== Saccharomyces cerevisiae Mitochondrial import receptor subunit TOM7 (TOM7) ==

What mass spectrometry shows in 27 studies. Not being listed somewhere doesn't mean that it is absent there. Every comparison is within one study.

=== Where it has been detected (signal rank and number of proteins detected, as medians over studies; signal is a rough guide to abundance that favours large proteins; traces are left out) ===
meiotic cells; #1100 of 2600 (1 study)
cultured cells; #1500 of 3500 (16 studies, middle half 1100 to 1700)

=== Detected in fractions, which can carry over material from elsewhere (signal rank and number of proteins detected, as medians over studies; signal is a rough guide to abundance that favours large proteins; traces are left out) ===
cultured cells, nucleus; #25 of 3300 (1 study)
cultured cells, mitochondria; #260 of 2600 (5 studies, 110 to 1000)
cultured cells, vacuoles; #420 of 2100 (1 study)

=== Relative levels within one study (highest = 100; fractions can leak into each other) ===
fractions of cultured cells: 100 kDa filter retentate 100

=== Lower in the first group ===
10 h vs 0 h in sporulation medium [diploid SK1 budding yeast cells]: 1.5x (n=3)
desiccated and rehydrated soluble fraction vs total lysate [clarified lysate of Saccharomyces cerevisiae BY4742 cells from log-phase culture]: quantified only in total lysate (n=3)
Sam37 S194E,S199E,T201E phosphomimetic mutant vs wild type, both at 37 °C [mitochondria isolated from Saccharomyces cerevisiae YPH499 cells]: 1.7x (n=4)

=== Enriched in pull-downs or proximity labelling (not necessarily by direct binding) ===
Hsp78-GFP pull-down vs control pull-down [anti-GFP pull-downs from Saccharomyces cerevisiae cells grown in galactose medium]: 4.1x (n=4)
Hsp78-GFP pull-down vs control pull-down, both in rho0 cells [anti-GFP pull-downs from Saccharomyces cerevisiae rho0 cells lacking mitochondrial DNA grown in galactose medium]: quantified only in rho0 Hsp78-GFP (n=4)